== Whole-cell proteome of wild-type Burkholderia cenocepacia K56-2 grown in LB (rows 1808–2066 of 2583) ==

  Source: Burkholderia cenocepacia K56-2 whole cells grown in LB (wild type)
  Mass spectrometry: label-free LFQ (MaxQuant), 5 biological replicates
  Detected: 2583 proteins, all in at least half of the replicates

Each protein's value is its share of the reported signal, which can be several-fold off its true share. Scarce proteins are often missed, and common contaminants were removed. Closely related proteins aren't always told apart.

1808. BCAL0627 (Hydrolase) [B4E950]  27 ppm
1809. ceoR (LysR family regulatory protein) [B4EJQ3]  27 ppm
1810. BCAM2145 (GABA permease) [B4EFU2]  27 ppm
1811. BCAL2781 (ThiF family protein) [B4E9I0]  27 ppm
1812. BCAL0960 (O-antigen polymerase family protein) [B4EBZ0]  27 ppm
1813. BCAL1437 (Oxidoreductase) [B4E703]  27 ppm
1814. BCAL1969 (Lipase) [B4EBJ7]  27 ppm
1815. BCAM0380 (Exported protein) [B4EIW8]  27 ppm
1816. BCAL2772 (AMP-binding enzyme) [B4E9H1]  27 ppm
1817. aroE (Shikimate dehydrogenase (NADP(+))) [B4E5U3]  27 ppm
1818. BCAM1795 (NAD-dependent epimerase/dehydratase) [B4ELV5]  27 ppm
1819. BCAL0306 (STAS domain-containing protein) [B4E629]  27 ppm
1820. thiG (Thiazole synthase) [B4E622]  27 ppm
1821. BCAM0227 (histidine kinase) [B4EHQ8]  27 ppm
1822. BCAL1957 (Sugar transferase) [B4EBI5]  27 ppm
1823. BCAL0379 (Hydrolase) [B4E6V2]  27 ppm
1824. BCAM0847 (YCII-related domain-containing protein) [B4EMP9]  27 ppm
1825. BCAL0508 (Lipid A biosynthesis acyltransferase) [B4E7Z9]  27 ppm
1826. BCAL1034 (SCO1/SenC family protein) [B4ECJ6]  27 ppm
1827. pxpA (5-oxoprolinase subunit A) [B4E8J3]  27 ppm
1828. BCAL0309 (BolA-like protein) [B4E632]  27 ppm
1829. tsaD (tRNA N6-adenosine threonylcarbamoyltransferase) [B4EN31]  26 ppm
1830. BCAM2417 (Aminomethyltransferase) [B4EI36]  26 ppm
1831. EPZ91761.1  26 ppm
1832. BCAS0744 (ATPase) [B4EPD2]  26 ppm
1833. budC (Acetoin(Diacetyl) reductase) [B4EAZ8]  26 ppm
1834. BCAL2149 (DNA-3-methyladenine glycosylase II) [B4ED72]  26 ppm
1835. BCAM0129 (TetR family regulatory protein) [B4EH29]  26 ppm
1836. BCAS0678 (Uncharacterized protein) [B4EP72]  26 ppm
1837. BCAL3268 (Chorismate binding enzyme) [B4EDZ0]  26 ppm
1838. BCAM1248 (Oxygenase) [B4EHC8]  26 ppm
1839. BCAM1798 (Oxidoreductase) [B4ELV8]  26 ppm
1840. BCAM2148 (L-lactate dehydrogenase) [B4EFU5]  26 ppm
1841. BCAL2444 (Glyoxalase-like domain-containing protein) [B4E6H0]  26 ppm
1842. allA (Ureidoglycolate lyase) [B4EC44]  26 ppm
1843. metXS (Homoserine O-succinyltransferase) [B4E7Y5]  26 ppm
1844. orbC (Iron transport-related ATP-binding protein) [B4E989]  26 ppm
1845. pcaC (4-carboxymuconolactone decarboxylase) [B4EGI6]  26 ppm
1846. thiD (hydroxymethylpyrimidine kinase) [B4ECQ2]  26 ppm
1847. pcaJ (3-oxoadipate CoA-transferase subunit B) [B4EGI3]  26 ppm
1848. tgt (Queuine tRNA-ribosyltransferase) [B4EE25]  26 ppm
1849. BCAL0756 (SURF1-like protein) [B4EA81]  25 ppm
1850. BCAM2668 (Metallo-beta-lactamase superfamily protein) [B4EKF3]  25 ppm
1851. folP (Dihydropteroate synthase) [B4E5F5]  25 ppm
1852. BCAL1973 (Endoribonuclease L-PSP family protein) [B4EBK1]  25 ppm
1853. BCAL2192 (Fe-S assembly protein IscX) [B4EDB4]  25 ppm
1854. BCAL0458 (Thioesterase superfamily protein) [B4E7G6]  25 ppm
1855. BCAM2095 (DNA-binding protein) [B4EFG3]  25 ppm
1856. BCAL2168 (Methyltransferase) [B4ED90]  25 ppm
1857. BCAL0702 (Ferredoxin) [B4E9Q2]  25 ppm
1858. BCAL0822 (NUDIX hydrolase) [B4EAT3]  25 ppm
1859. EPZ90837.1  25 ppm
1860. BCAM1412 (Inclusion body protein) [B4EII8]  25 ppm
1861. BCAL0004 (Cysteine peptidase, family C26) [B4E560]  25 ppm
1862. BCAL0345 (Type VI secretion system protein TssF) [B4E6R7]  25 ppm
1863. BCAL3231 (Uncharacterized protein) [B4EDE9]  25 ppm
1864. relA (GTP pyrophosphokinase) [B4E7I5]  24 ppm
1865. BCAL3076A (DNA-binding protein) [B4EC97]  24 ppm
1866. rluC1 (Pseudouridine synthase) [B4EAJ5]  24 ppm
1867. BCAL2973 (Exported protein) [B4EB72]  24 ppm
1868. BCAL2291 (TonB family protein) [B4EEN0]  24 ppm
1869. rsmG (Ribosomal RNA small subunit methyltransferase G) [B4E582]  24 ppm
1870. BCAL0977 (Acetyltransferase (GNAT) family protein) [B4EAK1]  24 ppm
1871. cstA (Carbon starvation protein A) [B4ELE5]  24 ppm
1872. pBCA050 (Uncharacterized protein) [B4EQI9]  24 ppm
1873. BCAL1811 (Efflux system transport protein) [B4EAA9]  24 ppm
1874. xdhB (Xanthine dehydrogenase large subunit) [B4ECW3]  24 ppm
1875. BCAL0148 (Amidase) [B4EE73]  24 ppm
1876. ispD (2-C-methyl-D-erythritol 4-phosphate cytidylyltransferase) [B4EC23]  24 ppm
1877. moeA1 (Molybdopterin molybdenumtransferase) [B4EAJ9]  24 ppm
1878. BCAL1753 (LysR family regulatory protein) [B4E9T4]  24 ppm
1879. BCAL1614 (NUDIX hydrolase) [B4E8N7]  24 ppm
1880. BCAL2394 (dTTP/UTP pyrophosphatase) [B4E5S2]  24 ppm
1881. BCAL1502 (Aminotransferase) [B4E7K6]  24 ppm
1882. aroK (Shikimate kinase) [B4E602]  24 ppm
1883. BCAL0352 (Metallo peptidase, subfamily M15C) [B4E6S4]  24 ppm
1884. BCAL2243 (Histidine utilization protein HutD) [B4EDX2]  24 ppm
1885. BCAL1547 (Carbohydrate kinase) [B4E843]  23 ppm
1886. BCAL2449 (Cyclic-di-GMP signaling protein) [B4E6H5]  23 ppm
1887. dnaQ (DNA polymerase III subunit epsilon) [B4EEJ1]  23 ppm
1888. BCAM2574 (Metallo peptidase, subfamily M20D) [B4EJS3]  23 ppm
1889. BCAL2406 (Glycosyltransferase) [B4E6D2]  23 ppm
1890. EPZ91293.1  23 ppm
1891. czcC (Cobalt-zinc-cadmium resistance protein) [B4ELR2]  23 ppm
1892. BCAL1425 (Glucose 1-dehydrogenase) [B4E6Z1]  23 ppm
1893. BCAS0161 (LysR family regulatory protein) [B4EPS7]  23 ppm
1894. BCAL1832 (Uncharacterized protein) [B4EAD1]  23 ppm
1895. BCAL0153 (FMN flavoprotein) [B4EE78]  23 ppm
1896. BCAM1745 (Magnesium-transporting ATPase, P-type 1) [B4ELC3]  23 ppm
1897. BCAM0833 (OsmC-like protein) [B4EMN5]  23 ppm
1898. BCAL2906 (Uncharacterized protein) [B4EAL4]  23 ppm
1899. glsA (Glutaminase) [B4EFX3]  22 ppm
1900. BCAL0540 (ATPase) [B4E8I3]  22 ppm
1901. BCAL1960 (Exported protein) [B4EBI8]  22 ppm
1902. BCAL0908 (glutathione-specific gamma-glutamylcyclotransferase) [B4EBF9]  22 ppm
1903. BCAL3036 (Smr domain-containing protein) [B4EBS0]  22 ppm
1904. coaE (Dephospho-CoA kinase) [B4E5X8]  22 ppm
1905. bioC (Malonyl-[acyl-carrier protein] O-methyltransferase) [B4EA72]  22 ppm
1906. BCAL3244 (Glycosyltransferase) [B4EDG2]  22 ppm
1907. BCAL1643 (ATP/GTP binding protein) [B4E8R6]  22 ppm
1908. BCAM0565 (Alcohol dehydrogenase) [B4EKL0]  22 ppm
1909. BCAM2610 (Methyltransferase) [B4EK96]  22 ppm
1910. BCAM2656 (Hsp90 family protein) [B4EKE1]  22 ppm
1911. BCAM2690 (Medium/long-chain acyl-CoA thioesterase YigI) [B4EKV9]  22 ppm
1912. BCAL2981 (Tetratricopeptide repeat protein) [B4EB80]  22 ppm
1913. BCAL0618 (PfkB family carbohydrate kinase) [B4E941]  22 ppm
1914. BCAL1087 (Transcriptional regulator) [B4ED23]  22 ppm
1915. BCAL2961 (Integrase) [B4EB51]  22 ppm
1916. BCAL2056 (Dehydrogenase) [B4EC63]  22 ppm
1917. BCAL2355 (CDP-diacylglycerol--serine O-phosphatidyltransferase) [B4E5N3]  22 ppm
1918. BCAM1108 (Monooxygenase) [B4EG88]  22 ppm
1919. BCAM1965 (phosphoglycolate phosphatase) [B4EMU7]  22 ppm
1920. wcbT (Acyl-CoA transferase) [B4EDD7]  22 ppm
1921. BCAM0684 (Oxidoreductase) [B4ELN5]  22 ppm
1922. BCAS0664 (Uncharacterized protein) [B4EP58]  22 ppm
1923. BCAL1276 (Phosphate regulon sensor protein PhoR) [B4E5G3]  21 ppm
1924. BCAL0987 (Tetrapyrrole methylase) [B4EAJ1]  21 ppm
1925. hemA (Glutamyl-tRNA reductase) [B4E6U7]  21 ppm
1926. orbB (Iron transport-related exported protein) [B4E992]  21 ppm
1927. BCAL1301 (Membrane protein) [B4E5I6]  21 ppm
1928. BCAM0974 (Glyoxalase/bleomycin resistance protein/dioxygenase superfamily protein) [B4EFB9]  21 ppm
1929. selA (L-seryl-tRNA(Sec) selenium transferase) [B4EFM9]  21 ppm
1930. BCAM1494 (Two-component regulatory system, sensor kinase protein) [B4EJI5]  21 ppm
1931. BCAL2777 (N-acetylmuramoyl-L-alanine amidase AmiC) [B4E9H6]  21 ppm
1932. BCAM2319 (Iron-sulphur Rieske protein) [B4EHG8]  21 ppm
1933. rimM (Ribosome maturation factor RimM) [B4EAN5]  21 ppm
1934. BCAL0867 (YjgF family protein) [B4EBB8]  21 ppm
1935. BCAL1403 (LysR family regulatory protein) [B4E6C3]  21 ppm
1936. murA (UDP-N-acetylglucosamine 1-carboxyvinyltransferase) [B4E633]  21 ppm
1937. xseB (Exodeoxyribonuclease 7 small subunit) [B4EN27]  21 ppm
1938. BCAM0936 (MscS mechanosensitive ion channel) [B4EF81]  21 ppm
1939. BCAL2012 (histidine kinase) [B4EC19]  21 ppm
1940. waaC (Lipopolysaccharide heptosyltransferase 1) [B4ECD3]  21 ppm
1941. BCAM2396 (3-oxo-tetronate kinase) [B4EI13]  21 ppm
1942. BCAL1428 (Amine catabolism-related protein) [B4E6Z4]  21 ppm
1943. BCAL2696 (Copper resistance protein) [B4E8W9]  21 ppm
1944. BCAL1391 (Cellulose biosynthesis protein) [B4E6B1]  21 ppm
1945. corA (Magnesium transport protein CorA) [B4E9X4]  21 ppm
1946. BCAL3214 (Carboxymuconolactone decarboxylase family protein) [B4EDD3]  21 ppm
1947. BCAL3186 (DUF2783 domain-containing protein) [B4ECX7]  20 ppm
1948. BCAM0796 (Phosphomevalonate dehydratase large subunit-like domain-containing protein) [B4EMJ8]  20 ppm
1949. BCAM2383 (ABC transporter ATP-binding protein) [B4EI00]  20 ppm
1950. BCAL0516 (Uncharacterized protein) [B4E807]  20 ppm
1951. BCAM1800 (Uncharacterized protein) [B4ELW0]  20 ppm
1952. BCAL3398 (Competence-damaged related protein) [B4E5S8]  20 ppm
1953. BCAL0008A (DUF3717 domain-containing protein) [B4E565]  20 ppm
1954. BCAL0872 (Gamma-butyrobetaine hydroxylase-like N-terminal domain-containing protein) [B4EBC3]  20 ppm
1955. BCAL1229 (Lipoprotein) [B4EEG6]  20 ppm
1956. atpB (ATP synthase subunit a) [B4E587]  20 ppm
1957. BCAL2749 (Diguanylate phosphodiesterase) [B4E9E8]  20 ppm
1958. BCAL2360 (Sigma factor) [B4E5N8]  20 ppm
1959. BCAM2414 (NIPSNAP domain-containing protein) [B4EI33]  20 ppm
1960. purN (Phosphoribosylglycinamide formyltransferase) [B4E8Z5]  20 ppm
1961. BCAL3279 (Membrane protein) [B4EE01]  20 ppm
1962. BCAL1638 (Thioesterase superfamily protein) [B4E8R1]  20 ppm
1963. BCAM1467 (Periplasmic solute-binding protein) [B4EJ21]  20 ppm
1964. BCAL2471 (NadR/Ttd14 AAA domain-containing protein) [B4E737]  20 ppm
1965. BCAL2830 (histidine kinase) [B4EA14]  20 ppm
1966. gspM (Type II secretion system protein M) [B4E6P7]  20 ppm
1967. BCAL0361 (Methyltransferase) [B4E6T3]  20 ppm
1968. BCAM2207 (Uncharacterized protein) [B4EGD9]  20 ppm
1969. BCAL1432 (Ribose/galactose/methyl galactoside import ATP-binding protein) [B4E6Z8]  20 ppm
1970. BCAM2068 (Terpene synthase) [B4EFD6]  20 ppm
1971. BCAL0737 (Molybdopterin-synthase adenylyltransferase) [B4EA62]  20 ppm
1972. BCAM1488 (Proline racemase) [B4EJH9]  20 ppm
1973. calB (Aldehyde dehydrogenase) [B4E809]  20 ppm
1974. BCAM0501 (LysR family regulatory protein) [B4EK04]  20 ppm
1975. BCAL1635 (Cyclic-di-GMP signaling protein) [B4E8Q7]  20 ppm
1976. ppk (Polyphosphate kinase) [B4E5G4]  20 ppm
1977. BCAM0602 (Molecular chaperone DnaK) [B4EL23]  20 ppm
1978. miaA (tRNA dimethylallyltransferase) [B4EDH3]  19 ppm
1979. EPZ87177.1  19 ppm
1980. BCAM2278 (GntR family regulatory protein) [B4EGZ4]  19 ppm
1981. BCAM2729 (MerR family regulatory protein) [B4EKZ8]  19 ppm
1982. BCAL0685 (IclR family regulatory protein) [B4E9N5]  19 ppm
1983. thiE (Thiamine-phosphate synthase) [B4E623]  19 ppm
1984. BCAM0009 (DNA-binding protein) [B4EFZ5]  19 ppm
1985. fliG (Flagellar motor switch protein FliG) [B4E815]  19 ppm
1986. BCAM0635 (AnsC family regulatory protein) [B4EL56]  19 ppm
1987. rsgA (Small ribosomal subunit biogenesis GTPase RsgA) [B4EAM9]  19 ppm
1988. BCAL2605 (histidine kinase) [B4E7U4]  19 ppm
1989. fis (Putative Fis-like DNA-binding protein) [B4EES3]  19 ppm
1990. BCAL2788 (Flavin reductase family protein) [B4E9I7]  19 ppm
1991. BCAM1669 (Exported protein) [B4EKR8]  19 ppm
1992. BCAM0888 (CHAD domain-containing protein) [B4EN06]  19 ppm
1993. BCAM0006 (KfrA N-terminal DNA-binding domain-containing protein) [B4EFZ2]  19 ppm
1994. BCAL1385 (CDP-alcohol phosphatidyltransferase) [B4E6A5]  19 ppm
1995. BCAL2699 (NAD dependent epimerase/dehydratase family protein) [B4E8X2]  19 ppm
1996. BCAL0086 (Hypothetical phage protein) [B4EF64]  19 ppm
1997. dalD (D-arabinitol 4-dehydrogenase) [B4E9J7]  19 ppm
1998. BCAM2663 (2-hydroxychromene-2-carboxylate isomerase) [B4EKE8]  19 ppm
1999. trpF (N-(5'-phosphoribosyl)anthranilate isomerase) [B4EFJ9]  19 ppm
2000. BCAL2371 (DUF924 domain-containing protein) [B4E5P9]  19 ppm
2001. BCAL0119 (BadF/BadG/BcrA/BcrD ATPase family protein) [B4EDJ3]  19 ppm
2002. BCAL1118 (Integrase) [B4EDK4]  18 ppm
2003. BCAM1052 (Hypothetical phage protein) [B4EFQ7]  18 ppm
2004. BCAM2737 (Glycosyl transferase) [B4EL05]  18 ppm
2005. BCAL2115A (Family M22 non-peptidase homologue) [B4ECQ6]  18 ppm
2006. BCAS0241 (Sodium:dicarboxylate symporter family protein) [B4EQ08]  18 ppm
2007. BCAM0277 (DUF1488 domain-containing protein) [B4EI88]  18 ppm
2008. BCAL3375 (Biopolymer transport protein ExbB) [B4EEW3]  18 ppm
2009. BCAL2007 (Squalene/phytoene synthase family protein) [B4EBN4]  18 ppm
2010. rep (ATP-dependent DNA helicase Rep) [B4EF32]  18 ppm
2011. glnG (DNA-binding transcriptional regulator NtrC) [B4EDV1]  18 ppm
2012. ssuR (HTH-type transcriptional regulator SsuR) [B4E8S9]  18 ppm
2013. nnrD (Bifunctional NAD(P)H-hydrate repair enzyme) [B4EBL6]  18 ppm
2014. BCAL2962b (Uncharacterized protein) [B4EB54]  18 ppm
2015. BCAL3402 (Dehydrogenase) [B4E5T2]  18 ppm
2016. BCAL0053 (PadR family regulatory protein) [B4EF06]  18 ppm
2017. BCAM1522 (Dioxygenase) [B4EJL2]  18 ppm
2018. BCAL3262 (DnaA-homolog protein Hda) [B4EDH8]  18 ppm
2019. BCAL2187 (Exported protein) [B4EDA9]  18 ppm
2020. BCAM1303 (LysR family regulatory protein) [B4EHU3]  18 ppm
2021. BCAM1818 (Uncharacterized protein) [B4ELX8]  18 ppm
2022. BCAL1420 (Thioesterase) [B4E6Y6]  18 ppm
2023. BCAL1920 (DNA-binding protein) [B4EB06]  18 ppm
2024. ttcA (tRNA-cytidine(32) 2-sulfurtransferase) [B4E936]  18 ppm
2025. dcd (dCTP deaminase) [B4E8D6]  18 ppm
2026. BCAM2172 (Patatin-like phospholipase) [B4EFW9]  18 ppm
2027. BCAM2601 (LysR family regulatory protein) [B4EJV0]  18 ppm
2028. BCAM2074 (Acetyltransferase) [B4EFE2]  18 ppm
2029. cobH (Precorrin-8X methylmutase) [B4E9C4]  18 ppm
2030. BCAL3489 (Histidine-specific methyltransferase SAM-dependent domain-containing protein) [B4E6L9]  18 ppm
2031. BCAM1146 (6-hydroxynicotinate 3-monooxygenase) [B4EGQ1]  18 ppm
2032. BCAM0271 (DUF1778 domain-containing protein) [B4EI81]  18 ppm
2033. BCAL0883 (TetR family regulatory protein) [B4EBD4]  17 ppm
2034. queC (7-cyano-7-deazaguanine synthase) [B4E7W5]  17 ppm
2035. BCAM2427 (DUF2827 domain-containing protein) [B4EIJ2]  17 ppm
2036. rsmI (Ribosomal RNA small subunit methyltransferase I) [B4EE85]  17 ppm
2037. BCAL0504 (PUA domain-containing protein) [B4E7Z5]  17 ppm
2038. murI (Glutamate racemase) [B4EEM8]  17 ppm
2039. BCAL1812 (RND family efflux system transporter protein) [B4EAB0]  17 ppm
2040. BCAM0486 (NAD dependent epimerase/dehydratase family protein) [B4EJY8]  17 ppm
2041. BCAM1192 (Carboxylesterase) [B4EGU7]  17 ppm
2042. BCAL3188 (Diguanylate phosphodiesterase) [B4ECX9]  17 ppm
2043. BCAL1935 (Polysaccharide deacetylase) [B4EB21]  17 ppm
2044. BCAM0959 (Activator of Hsp90 ATPase homologue 1/2-like C-terminal domain-containing protein) [B4EFA4]  17 ppm
2045. ftsQ (Cell division protein FtsQ) [B4E6I9]  17 ppm
2046. BCAM0590 (Glutathione S-transferase) [B4EL11]  17 ppm
2047. mltG (Endolytic murein transglycosylase) [B4EBJ3]  17 ppm
2048. BCAL1848 (Exported protein) [B4EAE7]  17 ppm
2049. coaX (Type III pantothenate kinase) [B4E9P3]  17 ppm
2050. BCAL2827 (DUF427 domain-containing protein) [B4EA11]  17 ppm
2051. BCAM1943 (MarR family regulatory protein) [B4EMS6]  17 ppm
2052. BCAL2069 (Uncharacterized protein) [B4EC76]  17 ppm
2053. srkA (Stress response kinase A) [B4E808]  17 ppm
2054. BCAL0892 (Nucleotidyl transferase) [B4EBE3]  17 ppm
2055. rsmB (Ribosomal RNA small subunit methyltransferase B) [B4E7W1]  17 ppm
2056. BCAM2286 (Short chain dehydrogenase) [B4EH02]  17 ppm
2057. BCAL1459 (Calcineurin-like phosphoesterase) [B4E725]  17 ppm
2058. cobL (Precorrin-6Y C5,15-methyltransferase [decarboxylating]) [B4E9C6]  17 ppm
2059. BCAL0855 (Exported protein) [B4EBA6]  17 ppm
2060. wbiF (Glycosyltransferase) [B4ECE3]  17 ppm
2061. BCAL1241 (Malonate decarboxylase acyl carrier protein) [B4EEH8]  17 ppm
2062. BCAM0756 (Histidine utilization repressor) [B4EM58]  17 ppm
2063. BCAL2062 (Membrane protein) [B4EC69]  16 ppm
2064. BCAL0651 (Sodium/hydrogen exchanger family protein) [B4E973]  16 ppm
2065. BCAM2000 (Uncharacterized protein) [B4EN44]  16 ppm
2066. EPZ84902.1  16 ppm